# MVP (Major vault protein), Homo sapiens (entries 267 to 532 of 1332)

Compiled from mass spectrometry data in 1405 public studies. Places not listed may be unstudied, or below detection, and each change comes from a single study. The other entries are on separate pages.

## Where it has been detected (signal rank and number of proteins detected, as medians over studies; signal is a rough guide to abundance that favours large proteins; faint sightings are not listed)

synovial membrane	#370 of 7000 (1 study)
trophoblast stem cells	#320 of 5200 (2 studies, 84 to 560)
CD4+ T cells	#320 of 5200 (4 studies, 140 to 2500)
bile duct	#230 of 2800 (2 studies, 120 to 350)
craniopharyngioma	#270 of 3600 (1 study)
iPSC-derived endothelial cells	#370 of 6700 (1 study)
olfactory neuroepithelial cells	#250 of 2900 (1 study)
SUM159PT cells	#340 of 5600 (6 studies, 86 to 900)
NCI-H1975 cells	#340 of 5500 (2 studies, 100 to 580)
lung	#260 of 3100 (11 studies, middle half 160 to 310)
jejunal enteroids	#380 of 6700 (1 study)
OE19 cells	#270 of 3200 (1 study)
monocytes	#260 of 2900 (4 studies, 180 to 300)
liver spheroids	#290 of 3700 (2 studies, 210 to 370)
liver microtissues	#180 of 1300 (1 study)
pancreatic stellate cells	#250 of 2600 (2 studies, 240 to 260)
SNU-475 cells	#160 of 1000 (1 study)
macrophages	#290 of 3600 (2 studies, 220 to 360)
synovial fibroblasts	#230 of 2200 (3 studies, 52 to 580)
regulatory T cells	#270 of 3100 (1 study)
articular chondrocytes	#310 of 4000 (2 studies, 150 to 470)
esophagus	#260 of 2800 (6 studies, 140 to 630)
JHOC-5 cells	#410 of 6900 (2 studies, 95 to 720)
A549 cells (Homo sapiens with Influenza A virus)	#420 of 7100 (4 studies, 200 to 500)
SNU-C5 cells (Homo sapiens with Escherichia coli)	#470 of 9100 (1 study)
U251 cells	#360 of 5400 (3 studies, 300 to 3800)
SU.86.86 cells	#440 of 7900 (1 study)
urothelial tumor cells	#300 of 3700 (1 study)
gingival crevicular fluid (Homo sapiens with microbial community)	#250 of 2500 (1 study)
H1299 cells	#430 of 7300 (3 studies, 310 to 470)
breast tumor	#290 of 3200 (9 studies, middle half 240 to 540)
HPNE cells	#260 of 2600 (2 studies, 180 to 340)
intermediate monocytes	#330 of 4100 (1 study)
gastric tumor stroma	#200 of 1500 (1 study)
thyroid gland	#320 of 4000 (3 studies, 190 to 360)
glioblastoma cells	#360 of 4800 (6 studies, 110 to 660)
MDA-MB-231-LM2 cells	#390 of 5600 (1 study)
adipose-derived mesenchymal stromal cells	#39 of 57 (1 study)
SNU-C5 cells	#460 of 8000 (1 study)
SCC13 cells	#340 of 4400 (1 study)
T cells	#320 of 3900 (6 studies, 200 to 670)
BT40 cells	#360 of 4600 (1 study)
duodenum	#190 of 1300 (2 studies, 170 to 210)
TT cells	#480 of 8100 (1 study)
glioblastoma tumor	#300 of 3100 (1 study)
blood neutrophils	#310 of 3500 (10 studies, middle half 230 to 400)
carotid atherosclerotic plaque	#290 of 3000 (2 studies, 140 to 450)
MDA-MB-468 cells	#420 of 6200 (4 studies, 300 to 560)
jejunal mucosa	#430 of 6400 (1 study)
CD3+ T cells	#300 of 3100 (1 study)
tumor-associated macrophages	#370 of 4700 (2 studies, 71 to 660)
cortex-derived Silk-Ovarioids	#130 of 580 (1 study)
HFFF2 cells (Homo sapiens with Human betaherpesvirus 5)	#450 of 6800 (1 study)
lung alveoli	#220 of 1700 (1 study)
SNU-387 cells	#430 of 6300 (2 studies, 320 to 540)
MD55A3 cells	#480 of 7700 (1 study)
meningioma	#220 of 1600 (2 studies, 180 to 250)
lymphoblastoid cells	#330 of 3600 (2 studies, 150 to 510)
iPSC-derived astrocytes	#450 of 6800 (4 studies, 59 to 980)
jejunal enterocytes	#430 of 6200 (1 study)
H1944 cells	#280 of 2700 (1 study)
adrenal medulla	#270 of 2400 (1 study)
spleen	#320 of 3200 (1 study)
myotubes	#280 of 2500 (3 studies, 160 to 420)
CD4+ CAR-T cells	#400 of 5100 (1 study)
LM3 cells	#410 of 5300 (1 study)
dermis	#270 of 2300 (3 studies, 180 to 380)
LN-229 cells	#180 of 1100 (1 study)
head and neck squamous cell carcinoma tumor	#540 of 9200 (1 study)
skin organoid epidermis	#480 of 7100 (1 study)
fibroblastic foci	#260 of 2000 (2 studies, 170 to 340)
U2OS cells	#400 of 4800 (20 studies, middle half 250 to 550)
epidermis of skin equivalent	#350 of 3700 (1 study)
RPMI-8226 cells	#410 of 4900 (3 studies, 400 to 1200)
lentoid bodies	#540 of 8700 (1 study)
THP-1 cells (Homo sapiens with Mycobacterium marinum)	#320 of 3100 (1 study)
aortic valve	#360 of 3800 (1 study)
bone marrow plasma cells	#420 of 4900 (2 studies, 230 to 600)
retinal pigment epithelium	#500 of 7100 (1 study)
HUVEC-CS cells	#460 of 5900 (1 study)
MM.1S cells	#450 of 5600 (8 studies, middle half 400 to 730)
JJN-3 cells	#550 of 8400 (1 study)
SW1463 cells	#560 of 8600 (1 study)
HMEC-1 cells	#350 of 3300 (1 study)
cultured cancer cells	#550 of 8300 (1 study)
keratinocytes	#390 of 4100 (6 studies, 75 to 870)
OE33 cells	#410 of 4600 (2 studies, 380 to 440)
ReN-derived astrocytes	#290 of 2300 (1 study)
A549-ACE2 cells (Homo sapiens with Severe acute respiratory syndrome coronavirus 2)	#460 of 5700 (3 studies, 140 to 1600)
glomerulus	#250 of 1600 (6 studies, 93 to 580)
A549-ACE2 cells (Homo sapiens with Severe acute respiratory syndrome-related coronavirus)	#460 of 5700 (1 study)
NCI-H2030 cells	#460 of 5600 (2 studies, 390 to 530)
oral squamous cell carcinoma	#420 of 4600 (1 study)
HaCaT cells (Homo sapiens with Human alphaherpesvirus 1)	#470 of 5800 (1 study)
QH cells	#370 of 3500 (1 study)
HBEC3-KT cells	#420 of 4600 (1 study)
ECRF24 cells	#360 of 3300 (1 study)
KMS-34 cells	#430 of 4700 (1 study)
BxPC-3 cells	#360 of 3300 (3 studies, 360 to 490)
gastric tumor tissue immune cells	#260 of 1600 (1 study)
A549-ACE2 cells	#480 of 5700 (3 studies, 140 to 1700)
SK-MEL-28 cells	#530 of 7000 (2 studies, 210 to 850)
cytotrophoblast progenitor cells	#340 of 2900 (1 study)
LPS141 cells	#520 of 6600 (1 study)
Panc-1 cells	#470 of 5300 (7 studies, 230 to 920)
HT-1080 cells	#460 of 5000 (5 studies, 340 to 760)
hTERT-BJ-5ta fibroblasts	#310 of 2300 (1 study)
intrahepatic cholangiocarcinoma cell lines	#340 of 2700 (1 study)
1321N1 cells	#680 of 11000 (1 study)
D283 Med cells	#640 of 9600 (1 study)
OVSAHO cells	#470 of 5000 (1 study)
kidney	#350 of 2700 (10 studies, middle half 230 to 530)
intestine	#320 of 2400 (2 studies, 25 to 620)
infrarenal aorta	#320 of 2300 (1 study)
OECM-1 cells	#540 of 6700 (1 study)
SCaBER cells	#490 of 5400 (1 study)
lens	#200 of 880 (2 studies)
Burkitt lymphoma tumor	#470 of 4900 (1 study)
H1975 cells	#370 of 3000 (1 study)
143B cells	#460 of 4500 (1 study)
PL45 cells	#340 of 2500 (1 study)
HBLAK cells	#340 of 2400 (1 study)
urinary bladder	#380 of 3100 (2 studies, 250 to 510)
melanoma	#590 of 7300 (3 studies, 170 to 1200)
H1792 cells	#370 of 2900 (1 study)
exocrine pancreas	#530 of 5800 (2 studies, 420 to 630)
nasal mucosa	#340 of 2400 (2 studies, 230 to 460)
epidermal keratinocytes	#380 of 2900 (3 studies, 92 to 480)
HGEK-16 gingival keratinocytes	#390 of 3100 (1 study)
menstrual blood-derived mesenchymal stem cells	#250 of 1300 (1 study)
choroid plexus organoids	#560 of 6300 (1 study)
skin	#400 of 3200 (12 studies, middle half 340 to 520)
BT-20 cells	#550 of 6000 (2 studies, 230 to 880)
H292 cells	#290 of 1700 (1 study)
MCF10A cells	#480 of 4500 (10 studies, middle half 380 to 620)
Caki-1 cells	#340 of 2200 (3 studies, 170 to 450)
MIA PaCa-2 cells	#520 of 5200 (10 studies, middle half 290 to 1600)
iPSC-derived macrophages	#480 of 4500 (4 studies, 290 to 810)
CD34+ hematopoietic stem/progenitor cells	#600 of 7000 (1 study)
bladder cancer cell lines	#510 of 4900 (1 study)
thoracic aorta	#600 of 6800 (1 study)
osteosarcoma cells	#620 of 7100 (1 study)
CD8+ T cells	#360 of 2400 (4 studies, 130 to 490)
paraganglioma	#430 of 3500 (1 study)
NUGC-4 cells	#360 of 2300 (1 study)
sputum	#350 of 2200 (2 studies, 310 to 380)
colon submucosa/wall	#410 of 3000 (1 study)
SK-HEP-1 cells	#450 of 3600 (1 study)
EGI-1 cells	#570 of 5800 (1 study)
prefrontal cortex	#700 of 8500 (1 study)
rectal cancer	#480 of 4000 (1 study)
UM-UC-3 cells	#490 of 4100 (2 studies, 140 to 840)
HGEK-16 gingival keratinocytes (Homo sapiens with Aggregatibacter aphrophilus with Aggregatibacter actinomycetemcomitans)	#440 of 3300 (1 study)
pancreas	#520 of 4500 (5 studies, 72 to 710)
tear fluid and conjunctival cells	#260 of 1100 (1 study)
temporal artery	#500 of 4200 (1 study)
visceral adipose tissue	#370 of 2300 (3 studies, 300 to 730)
NCI-H292 cells	#350 of 2000 (1 study)
iPSC-derived myoblasts	#590 of 5700 (1 study)
microglia	#670 of 7200 (1 study)
melanoma tumor	#410 of 2700 (1 study)
HGEK-16 gingival keratinocytes (Homo sapiens with Aggregatibacter aphrophilus)	#450 of 3300 (1 study)
lung airway cells	#310 of 1500 (1 study)
MDA-MB-231 cells	#520 of 4200 (39 studies, middle half 330 to 730)
bronchoalveolar lavage fluid	#350 of 1900 (4 studies, 260 to 840)
pancreatic cancer cells	#680 of 7000 (2 studies, 500 to 860)
LX-2 cells	#700 of 7300 (2 studies, 590 to 810)
bone marrow leukemic blasts	#380 of 2200 (1 study)
umbilical artery	#180 of 500 (1 study)
thrombus	#340 of 1800 (2 studies, 310 to 380)
pancreatic islets	#560 of 4700 (3 studies, 240 to 990)
NCM460 cells	#300 of 1300 (1 study)
SCC61 cells	#480 of 3300 (1 study)
PANC-1 and stellate cell co-culture	#400 of 2200 (1 study)
LP-1 cells	#770 of 8100 (1 study)
PNT1A cells	#620 of 5300 (1 study)
mammary epithelial and breast cancer cell lines	#560 of 4300 (1 study)
chorionic villi	#290 of 1100 (2 studies, 270 to 310)
gingiva	#320 of 1400 (1 study)
coronary artery	#260 of 880 (1 study)
Hep3B2.1-7 cells	#700 of 6600 (1 study)
T2 cells	#590 of 4700 (1 study)
HT-29 cells	#770 of 8000 (4 studies, 100 to 1100)
HGEK-16 gingival keratinocytes (Homo sapiens with Aggregatibacter actinomycetemcomitans)	#500 of 3300 (1 study)
mature scar	#330 of 1400 (1 study)
peripheral blood leukemia cells	#660 of 5600 (3 studies, 620 to 900)
KURAMOCHI cells	#630 of 5100 (1 study)
pancreatic ductal adenocarcinoma cells	#330 of 1400 (1 study)
MDA-MB-415 cells	#560 of 4000 (1 study)
tear fluid	#460 of 2700 (6 studies, 130 to 800)
neuroepithelial stem cells	#500 of 3200 (1 study)
left atrium	#650 of 5300 (1 study)
iPSC-derived retinal pigment epithelium	#770 of 7600 (1 study)
HPAC cells	#420 of 2200 (2 studies, 380 to 460)
N/TERT-1 keratinocytes	#750 of 6900 (1 study)
breast	#430 of 2300 (6 studies, 300 to 660)
glomeruli	#370 of 1600 (3 studies, 150 to 370)
stratum corneum	#540 of 3500 (1 study)
HaCaT cells	#520 of 3200 (8 studies, middle half 440 to 710)
oral squamous cell carcinoma tissue	#380 of 1700 (1 study)
right atrium	#670 of 5200 (2 studies, 620 to 730)
esophageal epithelium	#470 of 2500 (1 study)
saliva (microbial community with Homo sapiens)	#330 of 1200 (2 studies, 160 to 500)
HCC827 cells	#640 of 4500 (2 studies, 160 to 1100)
2102Ep cells	#540 of 3200 (1 study)
epidermis	#440 of 2100 (4 studies, 160 to 850)
HK-2 cells (Homo sapiens with Severe acute respiratory syndrome coronavirus 2)	#630 of 4300 (1 study)
DU145 cells	#760 of 6200 (2 studies, 680 to 840)
T24 cells	#640 of 4400 (4 studies, 88 to 1600)
midbrain organoids	#770 of 6300 (1 study)
femoral artery	#590 of 3600 (1 study)
MFM223 and MDA-MB-231 cells	#820 of 6900 (1 study)
AC16 cells	#800 of 6500 (2 studies, 780 to 820)
chronic lymphocytic leukemia cells	#610 of 3800 (3 studies, 230 to 800)
tumor interstitial fluid	#470 of 2200 (1 study)
SD-1 cells	#760 of 5700 (1 study)
HCT116 cells	#730 of 5400 (32 studies, middle half 500 to 1000)
lung fibroblasts on scaffold	#200 of 390 (1 study)
pancreatic duct-like organoids	#730 of 5200 (2 studies, 360 to 1100)
OPM-2 cells	#930 of 8100 (1 study)
H1688 cells	#480 of 2200 (1 study)
SK-MEL-147 cells	#920 of 8000 (1 study)
HFE145 cells	#510 of 2400 (1 study)
cardiac microtissue	#600 of 3300 (1 study)
DAOY cells	#810 of 5900 (2 studies, 700 to 910)
uterine fluid	#520 of 2400 (1 study)
entorhinal cortex	#730 of 4800 (1 study)
nasal secretions	#400 of 1400 (1 study)
A1847 cells	#710 of 4400 (1 study)
WPMY-1 cells	#590 of 3100 (1 study)
adipocytes	#660 of 3700 (2 studies, 140 to 1200)
skin dermal-epidermal junction	#330 of 920 (1 study)
A375 cells	#820 of 5600 (16 studies, middle half 510 to 1300)
peripheral blood AML blasts	#810 of 5500 (1 study)
iPSC-derived microglia	#760 of 4800 (4 studies, 250 to 820)
KM12C cells	#900 of 6800 (1 study)
sural nerve	#340 of 920 (1 study)
HFE cells	#460 of 1700 (1 study)
uterosacral ligament	#330 of 870 (1 study)
MelJuSo cells	#800 of 5000 (2 studies, 530 to 1100)
MKN45 cells	#560 of 2400 (1 study)
SK-N-SH cells (Homo sapiens with West Nile virus)	#640 of 3200 (1 study)
SaOS-2 cells	#830 of 5400 (2 studies, 480 to 1200)
olfactory mucosa	#660 of 3300 (1 study)
THP-1 cells	#780 of 4600 (16 studies, middle half 640 to 950)
skin mast cells	#620 of 2900 (1 study)
amniotic fluid cells	#600 of 2700 (1 study)
LS174T cells	#800 of 4700 (2 studies, 530 to 1100)
intervertebral disc (Homo sapiens with Mycobacterium tuberculosis)	#430 of 1400 (1 study)
intracellular in epithelial cells (Pseudomonas aeruginosa with Homo sapiens)	#760 of 4200 (1 study)
KM12L4a cells	#880 of 5600 (1 study)
MDA-MB-435 cells	#520 of 2000 (1 study)
lymph node	#530 of 2000 (1 study)
THP-1 macrophages	#670 of 3200 (11 studies, middle half 350 to 760)
tonsil	#710 of 3600 (2 studies, 600 to 830)
prostate tumor orthograft (Homo sapiens with Mus musculus)	#650 of 3000 (1 study)
BLM cells	#1000 of 7700 (1 study)
SK-N-SH cells	#690 of 3300 (1 study)
iPSC-derived cardioids	#820 of 4600 (1 study)
appendix	#540 of 2000 (1 study)
HPDE cells	#610 of 2500 (1 study)
ovary	#730 of 3600 (2 studies, 370 to 1100)
endometrial organoids	#400 of 1100 (1 study)
triple-negative breast cancer cells	#580 of 2300 (1 study)
mammary xenograft tumor (Homo sapiens with Mus musculus)	#1100 of 8100 (1 study)
PSN1 cells	#1200 of 8900 (1 study)